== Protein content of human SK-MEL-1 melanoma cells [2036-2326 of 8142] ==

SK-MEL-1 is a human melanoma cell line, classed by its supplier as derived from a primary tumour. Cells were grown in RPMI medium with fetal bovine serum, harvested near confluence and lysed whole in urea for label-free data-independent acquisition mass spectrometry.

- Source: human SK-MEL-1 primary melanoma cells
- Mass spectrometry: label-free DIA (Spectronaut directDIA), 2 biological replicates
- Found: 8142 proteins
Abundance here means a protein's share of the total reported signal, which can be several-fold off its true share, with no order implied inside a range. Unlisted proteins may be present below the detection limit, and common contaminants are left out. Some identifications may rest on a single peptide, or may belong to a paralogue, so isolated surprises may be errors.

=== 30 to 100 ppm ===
- ABHD11 (sn-1-specific diacylglycerol lipase ABHD11) [Q8NFV4]
- ACAA1 (3-ketoacyl-CoA thiolase, peroxisomal) [P09110]
- ACBD3 (Golgi resident protein GCP60) [Q9H3P7]
- ACOX1 (Peroxisomal acyl-coenzyme A oxidase 1) [Q15067]
- ADGRG1 (Adhesion G-protein coupled receptor G1) [Q9Y653]
- ADI1 (Acireductone dioxygenase) [Q9BV57]
- ADNP (Activity-dependent neuroprotector homeobox protein) [Q9H2P0]
- ADPRS (ADP-ribosylhydrolase ARH3) [Q9NX46]
- AKAP17A (A-kinase anchor protein 17A) [Q02040]
- AKT1S1 (Proline-rich AKT1 substrate 1) [Q96B36]
- ALDOC (Fructose-bisphosphate aldolase C) [P09972]
- AP3M1 (AP-3 complex subunit mu-1) [Q9Y2T2]
- ARGLU1 (Arginine and glutamate-rich protein 1) [Q9NWB6]
- ARHGEF6 (Rho guanine nucleotide exchange factor 6) [Q15052]
- ARL1 (ADP-ribosylation factor-like protein 1) [P40616]
- ARMC10 (Armadillo repeat-containing protein 10) [Q8N2F6]
- ASNS (Asparagine synthetase [glutamine-hydrolyzing]) [P08243]
- ATP2B1 (Plasma membrane calcium-transporting ATPase 1) [P20020]
- ATP5F1E/ATP5F1EP2 (ATP synthase F(1) complex subunit epsilon, mitochondrial) [P56381]
- ATP5IF1 (ATPase inhibitor, mitochondrial) [Q9UII2]
- ATP6V1E2 (V-type proton ATPase subunit E 2) [Q96A05]
- AURKAIP1 (Small ribosomal subunit protein mS38) [Q9NWT8]
- BCS1L (Mitochondrial chaperone BCS1) [Q9Y276]
- BUD31 (Protein BUD31 homolog) [P41223]
- BYSL (Bystin) [Q13895]
- CBX1 (Chromobox protein homolog 1) [P83916]
- CC2D1A (Coiled-coil and C2 domain-containing protein 1A) [Q6P1N0]
- CCDC50 (Coiled-coil domain-containing protein 50) [Q8IVM0]
- CD99 (CD99 antigen) [P14209]
- CDK11A (Cyclin-dependent kinase 11A) [Q9UQ88]
- CDK2 (Cyclin-dependent kinase 2) [P24941]
- CDKN1A (Cyclin-dependent kinase inhibitor 1) [P38936]
- CEBPZ (CCAAT/enhancer-binding protein zeta) [Q03701]
- CGGBP1 (CGG triplet repeat-binding protein 1) [Q9UFW8]
- CIAO2B (Cytosolic iron-sulfur assembly component 2B) [Q9Y3D0]
- CIT (Citron Rho-interacting kinase) [O14578]
- COPRS (Coordinator of PRMT5 and differentiation stimulator) [Q9NQ92]
- COQ5 (2-methoxy-6-polyprenyl-1,4-benzoquinol methylase, mitochondrial) [Q5HYK3]
- CPPED1 (Serine/threonine-protein phosphatase CPPED1) [Q9BRF8]
- CRYL1 (Lambda-crystallin homolog) [Q9Y2S2]
- CSRP1 (Cysteine and glycine-rich protein 1) [P21291]
- CSTF1 (Cleavage stimulation factor subunit 1) [Q05048]
- CTDSPL2 (CTD small phosphatase-like protein 2) [Q05D32]
- CTPS2 (CTP synthase 2) [Q9NRF8]
- CUX1 (Homeobox protein cut-like 1) [P39880]
- CWC15 (Spliceosome-associated protein CWC15 homolog) [Q9P013]
- CYTH3 (Cytohesin-3) [O43739]
- DBR1 (Lariat debranching enzyme) [Q9UK59]
- DDX23 (Probable ATP-dependent RNA helicase DDX23) [Q9BUQ8]
- DDX41 (Probable ATP-dependent RNA helicase DDX41) [Q9UJV9]
- DERL1 (Derlin-1) [Q9BUN8]
- DHRS7 (Dehydrogenase/reductase SDR family member 7) [Q9Y394]
- DHX30 (ATP-dependent RNA helicase DHX30) [Q7L2E3]
- DIS3 (Exosome complex exonuclease RRP44) [Q9Y2L1]
- DLG1 (Disks large homolog 1) [Q12959]
- DNAJB6 (DnaJ homolog subfamily B member 6) [O75190]
- DTD1 (D-aminoacyl-tRNA deacylase 1) [Q8TEA8]
- DUSP3 (Dual specificity protein phosphatase 3) [P51452]
- DYNC1LI2 (Cytoplasmic dynein 1 light intermediate chain 2) [O43237]
- EFL1 (Elongation factor-like GTPase 1) [Q7Z2Z2]
- EHD3 (EH domain-containing protein 3) [Q9NZN3]
- EHHADH (Peroxisomal bifunctional enzyme) [Q08426]
- EIF2B2 (Translation initiation factor eIF2B subunit beta) [P49770]
- EIF4E2 (Eukaryotic translation initiation factor 4E type 2) [O60573]
- EML2 (Echinoderm microtubule-associated protein-like 2) [O95834]
- ERGIC3 (Endoplasmic reticulum-Golgi intermediate compartment protein 3) [Q9Y282]
- ERLIN2 (Erlin-2) [O94905]
- EXOSC2 (Exosome complex component RRP4) [Q13868]
- EXOSC4 (Exosome complex component RRP41) [Q9NPD3]
- EXOSC6 (Exosome complex component MTR3) [Q5RKV6]
- FAHD2A (Oxaloacetate tautomerase FAHD2A, mitochondrial) [Q96GK7]
- FAM120A (Constitutive coactivator of PPAR-gamma-like protein 1) [Q9NZB2]
- FKBP8 (Peptidyl-prolyl cis-trans isomerase FKBP8) [Q14318]
- FRMPD3 (FERM and PDZ domain-containing protein 3) [Q5JV73]
- GBF1 (Golgi-specific brefeldin A-resistance guanine nucleotide exchange factor 1) [Q92538]
- GCLC (Glutamate--cysteine ligase catalytic subunit) [P48506]
- GCLM (Glutamate--cysteine ligase regulatory subunit) [P48507]
- GIGYF2 (GRB10-interacting GYF protein 2) [Q6Y7W6]
- GMEB2 (Glucocorticoid modulatory element-binding protein 2) [Q9UKD1]
- GNAI2 (Guanine nucleotide-binding protein G(i) subunit alpha-2) [P04899]
- GOLIM4 (Golgi integral membrane protein 4) [O00461]
- GOLM1 (Golgi membrane protein 1) [Q8NBJ4]
- GPRC5B (G-protein coupled receptor family C group 5 member B) [Q9NZH0]
- GSDME (Gasdermin-E) [O60443]
- GSTK1 (Glutathione S-transferase kappa 1) [Q9Y2Q3]
- GTF2A1 (Transcription initiation factor IIA subunit 1) [P52655]
- GTF2A2 (Transcription initiation factor IIA subunit 2) [P52657]
- GTF2F2 (General transcription factor IIF subunit 2) [P13984]
- GTPBP4 (GTP-binding protein 4) [Q9BZE4]
- HCCS (Holocytochrome c-type synthase) [P53701]
- HIP1 (Huntingtin-interacting protein 1) [O00291]
- HMGCS1 (Hydroxymethylglutaryl-CoA synthase, cytoplasmic) [Q01581]
- IDH3B (Isocitrate dehydrogenase [NAD] subunit beta, mitochondrial) [O43837]
- IFT27 (Intraflagellar transport protein 27 homolog) [Q9BW83]
- IGBP1 (Immunoglobulin-binding protein 1) [P78318]
- IK (Protein Red) [Q13123]
- IKBKG (NF-kappa-B essential modulator) [Q9Y6K9]
- INPP5F (Phosphatidylinositide phosphatase SAC2) [Q9Y2H2]
- INPPL1 (Phosphatidylinositol 3,4,5-trisphosphate 5-phosphatase 2) [O15357]
- IRGQ (Immunity-related GTPase family Q protein) [Q8WZA9]
- ITGB3 (Integrin beta-3) [P05106]
- KANK1 (KN motif and ankyrin repeat domain-containing protein 1) [Q14678]
- KCTD12 (BTB/POZ domain-containing protein KCTD12) [Q96CX2]
- KCTD15 (BTB/POZ domain-containing protein KCTD15) [Q96SI1]
- KIF1C (Kinesin-like protein KIF1C) [O43896]
- KIF2A (Kinesin-like protein KIF2A) [O00139]
- LARP7 (La-related protein 7) [Q4G0J3]
- LIMS1 (LIM and senescent cell antigen-like-containing domain protein 1) [P48059]
- LIN7C (Protein lin-7 homolog C) [Q9NUP9]
- LITAF (Lipopolysaccharide-induced tumor necrosis factor-alpha factor) [Q99732]
- LNPEP (Leucyl-cystinyl aminopeptidase) [Q9UIQ6]
- LRATD2 (Protein LRATD2) [Q96KN1]
- LSM14B (Protein LSM14 homolog B) [Q9BX40]
- LSM5 (U6 snRNA-associated Sm-like protein LSm5) [Q9Y4Y9]
- LSS (Lanosterol synthase) [P48449]
- LTA4H (Leukotriene A-4 hydrolase) [P09960]
- LYPLAL1 (Lysophospholipase-like protein 1) [Q5VWZ2]
- MAK16 (Protein MAK16 homolog) [Q9BXY0]
- MANSC4 (MANSC domain-containing protein 4) [A6NHS7]
- MCAM (Cell surface glycoprotein MUC18) [P43121]
- MDN1 (Midasin) [Q9NU22]
- MEA1 (Male-enhanced antigen 1) [Q16626]
- MICOS13 (MICOS complex subunit MIC13) [Q5XKP0]
- MMS19 (MMS19 nucleotide excision repair protein homolog) [Q96T76]
- MRPL1 (Large ribosomal subunit protein uL1m) [Q9BYD6]
- MRPL10 (Large ribosomal subunit protein uL10m) [Q7Z7H8]
- MRPL14 (Large ribosomal subunit protein uL14m) [Q6P1L8]
- MRPL28 (Large ribosomal subunit protein bL28m) [Q13084]
- MRPL41 (Large ribosomal subunit protein mL41) [Q8IXM3]
- MRPL43 (Large ribosomal subunit protein mL43) [Q8N983]
- MRPL50 (Large ribosomal subunit protein mL50) [Q8N5N7]
- MRPL55 (Large ribosomal subunit protein mL55) [Q7Z7F7]
- MRPS26 (Small ribosomal subunit protein mS26) [Q9BYN8]
- MRPS9 (Small ribosomal subunit protein uS9m) [P82933]
- MSH6 (DNA mismatch repair protein Msh6) [P52701]
- MT-ND3 (NADH-ubiquinone oxidoreductase chain 3) [P03897]
- MT-ND6 (NADH-ubiquinone oxidoreductase chain 6) [P03923]
- MTMR6 (Phosphatidylinositol-3,5-bisphosphate 3-phosphatase MTMR6) [Q9Y217]
- MTOR (Serine/threonine-protein kinase mTOR) [P42345]
- MTREX (Exosome RNA helicase MTR4) [P42285]
- MTSS1 (Protein MTSS 1) [O43312]
- MYO1E (Unconventional myosin-Ie) [Q12965]
- MYO6 (Unconventional myosin-VI) [Q9UM54]
- NAA10 (N-alpha-acetyltransferase 10) [P41227]
- NAGA (Alpha-N-acetylgalactosaminidase) [P17050]
- NCBP1 (Nuclear cap-binding protein subunit 1) [Q09161]
- NCBP2 (Nuclear cap-binding protein subunit 2) [P52298]
- NCK2 (Cytoplasmic protein NCK2) [O43639]
- NDUFAF3 (NADH dehydrogenase [ubiquinone] 1 alpha subcomplex assembly factor 3) [Q9BU61]
- NDUFB7 (NADH dehydrogenase [ubiquinone] 1 beta subcomplex subunit 7) [P17568]
- NECAB2 (N-terminal EF-hand calcium-binding protein 2) [Q7Z6G3]
- NEDD4L (E3 ubiquitin-protein ligase NEDD4-like) [Q96PU5]
- NELFE (Negative elongation factor E) [P18615]
- NEU1 (Sialidase-1) [Q99519]
- NF1 (Neurofibromin) [P21359]
- NFU1 (NFU1 iron-sulfur cluster scaffold homolog, mitochondrial) [Q9UMS0]
- NOL6 (Nucleolar protein 6) [Q9H6R4]
- NOSIP (Nitric oxide synthase-interacting protein) [Q9Y314]
- NRBP1 (Nuclear receptor-binding protein) [Q9UHY1]
- NSA2 (Ribosome biogenesis protein NSA2 homolog) [O95478]
- NSG1 (Neuronal vesicle trafficking-associated protein 1) [P42857]
- NUDT1 (Oxidized purine nucleoside triphosphate hydrolase) [P36639]
- NUP133 (Nuclear pore complex protein Nup133) [Q8WUM0]
- NUP43 (Nucleoporin Nup43) [Q8NFH3]
- NUP54 (Nucleoporin p54) [Q7Z3B4]
- NVL (Nuclear valosin-containing protein-like) [O15381]
- OPA1 (Dynamin-like GTPase OPA1, mitochondrial) [O60313]
- OSBPL8 (Oxysterol-binding protein-related protein 8) [Q9BZF1]
- OTUD6B (Deubiquitinase OTUD6B) [Q8N6M0]
- OXA1L (Mitochondrial inner membrane protein OXA1L) [Q15070]
- PCYT1A (Choline-phosphate cytidylyltransferase A) [P49585]
- PDLIM7 (PDZ and LIM domain protein 7) [Q9NR12]
- PDPR (Pyruvate dehydrogenase phosphatase regulatory subunit, mitochondrial) [Q8NCN5]
- PML (Protein PML) [P29590]
- POGLUT3 (Protein O-glucosyltransferase 3) [Q7Z4H8]
- POLDIP3 (Polymerase delta-interacting protein 3) [Q9BY77]
- POLR1F (DNA-directed RNA polymerase I subunit RPA43) [Q3B726]
- POLR2C (DNA-directed RNA polymerase II subunit RPB3) [P19387]
- POLR2K (DNA-directed RNA polymerases I, II, and III subunit RPABC4) [P53803]
- PPFIBP2 (Liprin-beta-2) [Q8ND30]
- PPIE (Peptidyl-prolyl cis-trans isomerase E) [Q9UNP9]
- PPIG (Peptidyl-prolyl cis-trans isomerase G) [Q13427]
- PPIH (Peptidyl-prolyl cis-trans isomerase H) [O43447]
- PPM1A (Protein phosphatase 1A) [P35813]
- PPP1CC (Serine/threonine-protein phosphatase PP1-gamma catalytic subunit) [P36873]
- PPP1R18 (Phostensin) [Q6NYC8]
- PPP2CA (Serine/threonine-protein phosphatase 2A catalytic subunit alpha isoform) [P67775]
- PPP2R5E (Serine/threonine-protein phosphatase 2A 56 kDa regulatory subunit epsilon isoform) [Q16537]
- PREP (Prolyl endopeptidase) [P48147]
- PRKACA (cAMP-dependent protein kinase catalytic subunit alpha) [P17612]
- PRPF38A (Pre-mRNA-splicing factor 38A) [Q8NAV1]
- PRRC2A (Protein PRRC2A) [P48634]
- PSMF1 (Proteasome inhibitor PI31 subunit) [Q92530]
- PTBP3 (Polypyrimidine tract-binding protein 3) [O95758]
- PTPN11 (Tyrosine-protein phosphatase non-receptor type 11) [Q06124]
- QKI (KH domain-containing RNA-binding protein QKI) [Q96PU8]
- QSOX1 (Sulfhydryl oxidase 1) [O00391]
- RAB13 (Ras-related protein Rab-13) [P51153]
- RAB22A (Ras-related protein Rab-22A) [Q9UL26]
- RAD51 (DNA repair protein RAD51 homolog 1) [Q06609]
- RAP2B (Ras-related protein Rap-2b) [P61225]
- RBM4 (RNA-binding protein 4) [Q9BWF3]
- RBMS1 (RNA-binding motif, single-stranded-interacting protein 1) [P29558]
- RHOT2 (Mitochondrial Rho GTPase 2) [Q8IXI1]
- RNASET2 (Ribonuclease T2) [O00584]
- RNF123 (E3 ubiquitin-protein ligase RNF123) [Q5XPI4]
- RNF126 (E3 ubiquitin-protein ligase RNF126) [Q9BV68]
- RNF20 (E3 ubiquitin-protein ligase BRE1A) [Q5VTR2]
- RPF2 (Ribosome production factor 2 homolog) [Q9H7B2]
- RRAGC (Ras-related GTP-binding protein C) [Q9HB90]
- RRP15 (RRP15-like protein) [Q9Y3B9]
- RRP8 (Ribosomal RNA-processing protein 8) [O43159]
- RTF1 (RNA polymerase-associated protein RTF1 homolog) [Q92541]
- RTN3 (Reticulon-3) [O95197]
- SAFB2 (Scaffold attachment factor B2) [Q14151]
- SART1 (U4/U6.U5 tri-snRNP-associated protein 1) [O43290]
- SCAMP2 (Secretory carrier-associated membrane protein 2) [O15127]
- SCCPDH (Saccharopine dehydrogenase-like oxidoreductase) [Q8NBX0]
- SDF4 (45 kDa calcium-binding protein) [Q9BRK5]
- SDHAF2 (Succinate dehydrogenase assembly factor 2, mitochondrial) [Q9NX18]
- SEC11A (Signal peptidase complex catalytic subunit SEC11A) [P67812]
- SEC14L1 (SEC14-like protein 1) [Q92503]
- SERPINB9 (Serpin B9) [P50453]
- SH3GL1 (Endophilin-A2) [Q99961]
- SLC12A7 (Solute carrier family 12 member 7) [Q9Y666]
- SLC25A10 (Mitochondrial dicarboxylate carrier) [Q9UBX3]
- SLC25A24 (Mitochondrial adenyl nucleotide antiporter SLC25A24) [Q6NUK1]
- SLC7A8 (Large neutral amino acids transporter small subunit 2) [Q9UHI5]
- SMARCA5 (SWI/SNF-related matrix-associated actin-dependent regulator of chromatin subfamily A member 5) [O60264]
- SMARCC1 (SWI/SNF complex subunit SMARCC1) [Q92922]
- SMARCC2 (SWI/SNF complex subunit SMARCC2) [Q8TAQ2]
- SMN1 (Survival motor neuron protein) [Q16637]
- SMNDC1 (Survival of motor neuron-related-splicing factor 30) [O75940]
- SNAPIN (SNARE-associated protein Snapin) [O95295]
- SNTB1 (Beta-1-syntrophin) [Q13884]
- SNX4 (Sorting nexin-4) [O95219]
- SRP54 (Signal recognition particle subunit SRP54) [P61011]
- SRPRA (Signal recognition particle receptor subunit alpha) [P08240]
- SRSF4 (Serine/arginine-rich splicing factor 4) [Q08170]
- STAG2 (Cohesin subunit SA-2) [Q8N3U4]
- STK39 (STE20/SPS1-related proline-alanine-rich protein kinase) [Q9UEW8]
- STK4 (Serine/threonine-protein kinase 4) [Q13043]
- STRN (Striatin) [O43815]
- STX12 (Syntaxin-12) [Q86Y82]
- SUGP2 (SURP and G-patch domain-containing protein 2) [Q8IX01]
- SUPT6H (Transcription elongation factor SPT6) [Q7KZ85]
- SWAP70 (Switch-associated protein 70) [Q9UH65]
- TACC1 (Transforming acidic coiled-coil-containing protein 1) [O75410]
- TARS2 (Threonine--tRNA ligase, mitochondrial) [Q9BW92]
- TECR (Very-long-chain enoyl-CoA reductase) [Q9NZ01]
- TIMM8A (Mitochondrial import inner membrane translocase subunit Tim8 A) [O60220]
- TIMM8B (Mitochondrial import inner membrane translocase subunit Tim8 B) [Q9Y5J9]
- TMCO1 (Calcium load-activated calcium channel) [Q9UM00]
- TMED2 (Transmembrane emp24 domain-containing protein 2) [Q15363]
- TMED5 (Transmembrane emp24 domain-containing protein 5) [Q9Y3A6]
- TMEM11 (Transmembrane protein 11, mitochondrial) [P17152]
- TMEM123 (Porimin) [Q8N131]
- TMEM263 (Transmembrane protein 263) [Q8WUH6]
- TMEM70 (Transmembrane protein 70, mitochondrial) [Q9BUB7]
- TNPO2 (Transportin-2) [O14787]
- TOM1L1 (TOM1-like protein 1) [O75674]
- TOMM7 (Mitochondrial import receptor subunit TOM7 homolog) [Q9P0U1]
- TRAF2 (TNF receptor-associated factor 2) [Q12933]
- TRIP12 (E3 ubiquitin-protein ligase TRIP12) [Q14669]
- TSPYL4 (Testis-specific Y-encoded-like protein 4) [Q9UJ04]
- TXN2 (Thioredoxin, mitochondrial) [Q99757]
- TXNDC12 (Thioredoxin domain-containing protein 12) [O95881]
- UBA5 (Ubiquitin-like modifier-activating enzyme 5) [Q9GZZ9]
- UBE2H (Ubiquitin-conjugating enzyme E2 H) [P62256]
- UBFD1 (Ubiquitin domain-containing protein UBFD1) [O14562]
- UBL5 (Ubiquitin-like protein 5) [Q9BZL1]
- UBLCP1 (Ubiquitin-like domain-containing CTD phosphatase 1) [Q8WVY7]
- UBR4 (E3 ubiquitin-protein ligase UBR4) [Q5T4S7]
- UQCRQ (Cytochrome b-c1 complex subunit 8) [O14949]
- USP9X (Ubiquitin carboxyl-terminal hydrolase 9X) [Q93008]
- UTP15 (U3 small nucleolar RNA-associated protein 15 homolog) [Q8TED0]
- UTP4 (U3 small nucleolar RNA-associated protein 4 homolog) [Q969X6]
- UTRN (Utrophin) [P46939]
- VAC14 (Protein VAC14 homolog) [Q08AM6]
- VAMP7 (Vesicle-associated membrane protein 7) [P51809]
- VMA21 (Vacuolar ATPase assembly integral membrane protein VMA21) [Q3ZAQ7]
- WASF2 (Actin-binding protein WASF2) [Q9Y6W5]
- WDR82 (WD repeat-containing protein 82) [Q6UXN9]
- YLPM1 (YLP motif-containing protein 1) [P49750]
- YTHDF1 (YTH domain-containing family protein 1) [Q9BYJ9]
- ZC3HC1 (Zinc finger C3HC-type protein 1) [Q86WB0]
- ZCCHC8 (Zinc finger CCHC domain-containing protein 8) [Q6NZY4]
- ZFR (Zinc finger RNA-binding protein) [Q96KR1]
- ZNF428 (Zinc finger protein 428) [Q96B54]
- ZNF622 (Cytoplasmic 60S subunit biogenesis factor ZNF622) [Q969S3]
- ZNRD2 (Protein ZNRD2) [O60232]